Zfpl1 – Zinc finger protein-like 1, Mus musculus

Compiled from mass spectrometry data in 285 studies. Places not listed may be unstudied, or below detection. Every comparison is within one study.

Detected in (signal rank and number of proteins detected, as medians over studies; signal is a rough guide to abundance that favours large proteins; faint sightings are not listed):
prostate | #120 of 3100 (2 studies, 110 to 120)
small intestine epithelium | #300 of 4900 (1 study)
MEF cells | #1200 of 5100 (1 study)
MII oocytes | #1300 of 5200 (2 studies)
late 2-cell embryo | #1400 of 5200 (2 studies, 1100 to 1800)
late 1-cell embryo | #1500 of 5200 (2 studies, 1200 to 1900)
mIMCD-3 cells | #1500 of 5100 (2 studies, 1400 to 1600)
C2C12 myotubes | #1600 of 5300 (2 studies, 1400 to 1800)
small cell lung cancer cells | #1700 of 5700 (1 study)
CGR8 cells | #1700 of 6000 (1 study)
cardiomyocytes | #1700 of 5500 (1 study)
MIN6 cells | #1700 of 5600 (2 studies)
oocytes | #1400 of 3600 (4 studies, 410 to 1500)
pancreas | #2200 of 7400 (2 studies, 2000 to 2300)
macrophages | #1900 of 5500 (2 studies, 1500 to 2300)
pancreatic cancer cells | #2200 of 7100 (1 study)
cultured microglia | #2200 of 7000 (1 study)
cardiac outflow tract | #2100 of 6200 (1 study)
cortical thymic epithelial cells | #1500 of 2900 (1 study)
intestinal epithelial cells | #2300 of 7300 (1 study)
pluripotent stem cells | #2300 of 7000 (1 study)
glomerulus | #2400 of 7400 (2 studies, 2000 to 2700)
BV-2 cells | #2500 of 8100 (1 study)
oocytes and preimplantation embryos | #1400 of 2600 (1 study)
bEnd.3 cells | #2000 of 5300 (2 studies, 1900 to 2200)
primary myoblasts | #2000 of 5000 (2 studies, 2000 to 2100)
calvarial osteoblasts | #2000 of 4800 (1 study)
peritoneal macrophages | #2500 of 6800 (1 study)
MutuDC cells | #2400 of 6400 (1 study)
embryonic fibroblasts | #2500 of 6400 (14 studies, middle half 2300 to 2800)
left atrium | #2300 of 5300 (2 studies, 2000 to 2500)
colon epithelium (Mus musculus with Citrobacter rodentium) | #2500 of 6300 (1 study)
right atrium | #2300 of 5500 (2 studies, 2000 to 2600)
liver sinusoidal endothelial cells | #2500 of 6500 (1 study)
liver-recruited macrophages | #2100 of 4600 (1 study)
RAW264.7 cells | #2400 of 5500 (2 studies, 2300 to 2400)
cortical neurons | #2500 of 6000 (5 studies, 2100 to 4500)
kidney medullary cells | #2100 of 4200 (1 study)
kidney glomerulus | #3000 of 8800 (1 study)
pericytes | #2300 of 5000 (1 study)
dorsal root ganglion | #2900 of 7900 (3 studies, 1800 to 2900)
forebrain excitatory neurons | #2300 of 4700 (1 study)
J774A.1 cells | #2600 of 5900 (1 study)
lymph node fibroblastic reticular cells | #1800 of 2800 (1 study)
AML12 cells | #2200 of 4100 (3 studies, 1800 to 2700)
spinal cord macrophages | #3100 of 8400 (1 study)
Paneth cells (Mus musculus with Salmonella enterica) | #2300 of 4600 (1 study)
tenocytes | #2700 of 6200 (1 study)
sublingual gland | #2200 of 3900 (1 study)
kidney tubules | #2800 of 6600 (1 study)
hepatoma cells | #3200 of 8600 (1 study)
cortical neurons (Mus musculus with West Nile virus) | #2400 of 4800 (1 study)
subcutaneous adipose tissue | #3300 of 8700 (1 study)
proximal colon | #2700 of 5900 (1 study)
blastocyst | #2400 of 4400 (3 studies, 2000 to 2900)
embryo | #2600 of 5400 (2 studies, 1200 to 4000)
visceral adipose tissue | #3300 of 8700 (1 study)
IMG microglial cells | #3200 of 7700 (2 studies, 2300 to 4000)
microglia | #2900 of 6300 (7 studies, 1400 to 4200)
Paneth cells | #2500 of 4600 (1 study)
fibroblasts | #3200 of 7900 (1 study)
tendon | #2200 of 3600 (1 study)
stomach | #3300 of 8000 (2 studies, 2900 to 3700)
mini-oocytes | #2900 of 6000 (1 study)
full-grown oocytes | #2300 of 3800 (2 studies, 1800 to 2800)
cortical cultures | #2400 of 4200 (1 study)
pancreatic islets | #3200 of 7200 (4 studies, 2100 to 5100)
round spermatids | #2700 of 5200 (1 study)
pancreatic epithelial cells | #2800 of 5400 (1 study)
Neuro-2a cells | #3200 of 7200 (2 studies, 2200 to 4200)
bone marrow-derived macrophages | #3000 of 6200 (7 studies, 2100 to 4100)
colon epithelial cells | #2900 of 5800 (4 studies, 1300 to 4800)
liver endothelial cells | #2400 of 4100 (1 study)
gastric epithelial cells | #2500 of 4400 (1 study)
sperm | #2600 of 4600 (2 studies, 2400 to 2800)
splenic red pulp macrophages | #3100 of 6400 (1 study)
spinal cord stem cell cultures | #2700 of 4900 (1 study)
retina | #3300 of 7300 (3 studies, 2600 to 4400)
preosteoclasts | #2900 of 5600 (1 study)
immortalized bone marrow-derived macrophages | #2800 of 5100 (3 studies, 2200 to 3200)
activated splenocytes | #2800 of 5000 (1 study)
hepatocytes | #3300 of 7100 (2 studies, 2500 to 4200)
podocytes | #3400 of 7400 (1 study)
somites | #3400 of 7500 (1 study)
colon (Mus musculus with Citrobacter rodentium) | #2700 of 4700 (1 study)
KPK cells | #2400 of 3700 (1 study)
gastruloids | #3000 of 5500 (1 study)
embryonic stem cells | #3000 of 5600 (15 studies, middle half 2500 to 3600)
paw skin | #3300 of 6900 (2 studies, 3100 to 3600)
distal colon | #3100 of 6000 (1 study)
osteoclasts | #2400 of 3500 (1 study)
immortalized macrophages | #2900 of 4900 (1 study)
anterior presomitic mesoderm | #3600 of 7500 (1 study)
bone marrow inflammatory monocytes | #3400 of 6700 (1 study)
testis | #3700 of 7800 (4 studies, 2800 to 4800)
BMA3.1A7 cells | #3100 of 5500 (1 study)
brain endothelial cells | #2900 of 4900 (4 studies, 1900 to 4200)
GT1-7 cells | #2500 of 3700 (1 study)
posterior presomitic mesoderm | #3600 of 7400 (1 study)
submandibular gland | #2600 of 3900 (1 study)
Hepa 1-6 cells | #3700 of 7800 (1 study)
cortex | #3500 of 6700 (1 study)
ovary | #3500 of 6900 (2 studies, 2900 to 4100)
right ventricle | #3000 of 4900 (2 studies, 2500 to 3500)
Th2 cells | #3600 of 7100 (1 study)
CD8+ T cells | #3600 of 7100 (7 studies, 2800 to 5200)
thoracic aorta | #3800 of 7900 (1 study)
cerebellum | #3500 of 6400 (2 studies, 2600 to 4300)
NIH-3T3 cells | #2900 of 4600 (2 studies, 2900 to 3000)
left ventricle | #3100 of 5100 (2 studies, 2400 to 3900)
iKras PDAC cells | #3100 of 5100 (1 study)
C2C12 cells | #3700 of 7200 (1 study)
skin fibroblasts | #3200 of 5400 (1 study)
adipose tissue | #3500 of 6500 (1 study)
neural stem cells | #3600 of 6500 (2 studies, 2600 to 4600)
gonadal white adipocytes | #3900 of 7600 (1 study)
ileum | #3500 of 6100 (1 study)
primary hepatocytes | #3200 of 4900 (2 studies, 2900 to 3500)
T cells | #3700 of 6800 (2 studies, 3700 to 3800)
lung | #4200 of 8400 (5 studies, 3200 to 5100)
NSC-34 cells | #3600 of 6300 (1 study)
epididymal white adipose tissue | #3800 of 6700 (2 studies, 3000 to 4600)
Ba/F3 cells | #3200 of 4900 (1 study)
heart | #3400 of 5500 (5 studies, 1700 to 4100)
brown adipose tissue | #3600 of 6000 (5 studies, 2500 to 4100)
hippocampal neurons | #4200 of 8000 (1 study)
cytotoxic T cells | #3800 of 6700 (4 studies, 3100 to 4200)
blood myeloid cells | #3700 of 6000 (1 study)
B cells | #3700 of 6000 (1 study)
embryonic cerebral cortex | #3700 of 6200 (2 studies, 3400 to 4000)
colon | #4500 of 8800 (3 studies, 3100 to 6600)
liver | #3900 of 6400 (29 studies, middle half 3100 to 4200)
kidney | #4000 of 7000 (8 studies, middle half 2700 to 4500)
intestine | #4300 of 7800 (2 studies, 4100 to 4400)
CD4+ T cells | #4100 of 7100 (5 studies, 3300 to 4700)
head | #3700 of 5800 (1 study)
E0771 cells | #3800 of 6000 (1 study)
AML cells | #3700 of 5600 (1 study)
sciatic nerve | #4200 of 7100 (2 studies, 3800 to 4600)
thymus | #4400 of 7900 (2 studies, 3500 to 5400)
glomeruli | #4900 of 9700 (1 study)
spleen | #4500 of 8200 (4 studies, 4200 to 4900)
muscle stem cells | #4200 of 6900 (1 study)
cerebral cortex | #4200 of 6800 (4 studies, 3000 to 4700)
primary neurons | #5000 of 9200 (1 study)
hematopoietic progenitor cells | #4200 of 6600 (1 study)
cortical astrocytes | #4200 of 6500 (1 study)
hypothalamus | #4300 of 6800 (2 studies, 3800 to 4700)
astrocytes | #4300 of 6800 (2 studies, 4100 to 4500)
hippocampus | #4400 of 7000 (4 studies, 3300 to 4800)
LM3 cells | #4000 of 5800 (1 study)
blood progenitor cells | #4800 of 8300 (1 study)
embryo head | #4600 of 7400 (1 study)
B16-F10 cells | #4600 of 7400 (1 study)
subcutaneous white adipose tissue | #4500 of 6900 (2 studies, 3900 to 5000)
MH22a cells | #4400 of 6300 (1 study)
thalamus | #5300 of 8800 (1 study)
skeletal muscle | #4900 of 7500 (2 studies, 4100 to 5700)
brain | #5100 of 8100 (6 studies, 3700 to 6400)
lung fibroblasts | #4900 of 7100 (1 study)

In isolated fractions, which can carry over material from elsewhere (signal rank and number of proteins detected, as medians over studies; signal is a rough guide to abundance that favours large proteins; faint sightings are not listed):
small intestinal epithelial cells, membranes | #1000 of 6400 (1 study)
GT1-7 cells, mitochondria | #930 of 3400 (1 study)
kidney, nuclear extract | #1800 of 7200 (1 study)
bone marrow, membranes | #2200 of 8500 (1 study)

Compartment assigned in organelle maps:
endoplasmic reticulum and golgi apparatus | E14TG2a cells

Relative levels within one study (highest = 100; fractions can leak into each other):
left atrium 100, right atrium 89, right ventricle 34, left ventricle 20
late 2-cell embryo 100, 8-cell embryo 93, morula 87, 4-cell embryo 87, down to blastocyst 49
microglia 100, cultured microglia 43, BV-2 cells 40
dorsal spinal cord 100, dorsal root ganglion 67, paw skin 44, sciatic nerve 12
fractions of neural stem cells: nucleus 100, whole 70, cytosol 27

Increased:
Compound 27 Elovl1 inhibitor (5 days) vs vehicle [cytoplasmic fraction of bone marrow cells from INR leukemic mice co-cultured with bone marrow endothelial cells]: 1.5× (n=3)
Compound 27 Elovl1 inhibitor (7 days) vs vehicle [membrane fraction of bone marrow cells from INR leukemic mice co-cultured with bone marrow endothelial cells]: 3.1× (n=3)
CYLD-deficient vs wild-type, day 3 of reprogramming [mouse embryonic fibroblasts and early iPSC colonies during reprogramming with Yamanaka factors]: 1.5× (n=3)
fast food-mimicking diet vs low-fat diet, both at 22 °C for 24 weeks [liver of adult male mice]: 1.9× (n=6)
bleomycin vs saline, in Vcan heterozygous mice [lung tissue of mice]: 2.1× (n=3)
Neisseria OMVs (50 µg/mL, 24 h) vs PBS [mouse macrophages in culture]: 2× (n=3)
APP NL-G-F knock-in vs wild type, 12 months old [CD11b-positive microglia isolated from cerebrum of mice]: 1.6× (n=3)
Mettl9 knockout vs wild type [neural stem cells differentiated in culture from mouse E14 embryonic stem cells]: quantified only in Mettl9 KO (n=3)
cycloheximide vs control [mouse NIH/3T3 fibroblasts]: 2.2× (n=4)
postnatal day 15 vs day 10 [oocytes isolated from mouse ovaries]: 1.5× (n=6)
24 h 2D culture of primary hepatocytes vs whole liver [primary hepatocytes isolated from liver of adult male C57BL/6NTac mice and 2D-cultured vs liver of adult male C57BL/6NTac mice]: 2.1× (n=8)

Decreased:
activated vs naive [primary B cells from mouse lymph nodes]: 3.1× (n=3)
blastocyst vs full-grown oocyte [blastocysts from C57BL/6J female x PWK/PhJ male mice, cultured in vitro from 8-cell embryos vs full-grown oocytes of C57BL/6J female mice]: 2.6× (n=2)
FOXO inhibitor vs none, both with L-carnitine under mTOR inhibitor for 5 days [single pre-implantation mouse embryos]: 2.1× (n=5)
4 weeks vs 1 week of age [brain of C57BL/6J mice]: 1.8× (n=9)
day 3 vs day 0 of reprogramming, CYLD-deficient [mouse embryonic fibroblasts and early iPSC colonies during reprogramming with Yamanaka factors]: 1.5× (n=3)
2iL to serum/LIF for 7 days vs 2iL [mouse E14Tg2a embryonic stem cells]: 1.7× (n=3)
120 h vs 0 h [mouse embryonic stem cell-derived gastruloids]: 1.8× (n=3)
72 h vs 0 h [mouse embryonic stem cell-derived gastruloids]: 1.9× (n=3)
Pam3CSK4 priming then transfected lipid IVa vs untreated [immortalized bone-marrow-derived macrophages from mice]: quantified only in Untreated (n=3)
30% caloric restriction vs ad libitum feeding, both with vehicle [kidney of adult male C57Bl6 mice]: quantified only in ad libitum (n=5)
IgE and IL-4 vs untreated [cultured primary mouse mast cells]: 2× (n=4)
Psmb7 knockout vs ROSA control knockout, both stimulated with LPS [RAW264.7-Dox-Cas9 mouse macrophage cells with Cas9 induced by doxycycline]: 1.5× (n=3)
14-week-old vs 4-week-old females [sciatic nerve of C57BL/6J mice]: 1.5× (n=3)

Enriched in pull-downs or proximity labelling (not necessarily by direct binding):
FZD4-BioID pull-down vs GFP-BioID pull-down [streptavidin pull-downs of V5-FZD4-BioID from mouse bEnd.3 brain endothelial cells vs streptavidin pull-downs of GFP-BioID from mouse bEnd.3 brain endothelial cells]: 12× (n=2)
ATG7(2) pull-down vs empty vector pull-down [anti-FLAG pull-downs from Atg7 knockout mouse embryonic fibroblasts]: 2.1× (n=3)
LysoTag (L+) lysosome IP vs control (L-) IP [lysosome immunoprecipitates from liver of adult mice]: 33× (n=3)

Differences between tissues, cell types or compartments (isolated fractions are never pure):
dorsal spinal cord vs dorsal root ganglia [Mus musculus]: 1.5× higher (n=6)
kidney vs liver, ZT4 [Mus musculus nuclear extract]: 1.6× higher (n=3)
left atrium vs left ventricle [heart tissue of mice]: 4.8× higher (n=3)
lung vs liver, ZT7 [Mus musculus nuclear extract]: 1.5× lower (n=3)
nucleus vs cytosol [mouse neural stem cells]: 2.9× higher (n=4)
right atrium vs right ventricle [heart tissue of mice]: 2.6× higher (n=3)

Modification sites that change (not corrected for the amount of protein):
S189 phosphorylation (Q9DB43): HBSS starvation (1 h) vs fed DMEM, in ULK1-re-expressing cells [ULK1/ULK2 double knockout mouse embryonic fibroblasts]: 1.6× higher (n=5)
S189 phosphorylation (Q9DB43): long-acting glucagon analogue vs vehicle, chow diet [liver of mice]: 1.7× lower (n=4)
Y215 phosphotyrosine (Q9DB43): Fgfr2 lacking exon 18 vs full-length Fgfr2 [mouse NMuMG mammary epithelial cells stably expressing the indicated construct]: 1.8× lower (n=3)
Y235 phosphotyrosine (Q9DB43): Fgfr2 lacking exon 18 vs full-length Fgfr2 [mouse NMuMG mammary epithelial cells stably expressing the indicated construct]: 3.6× lower (n=3)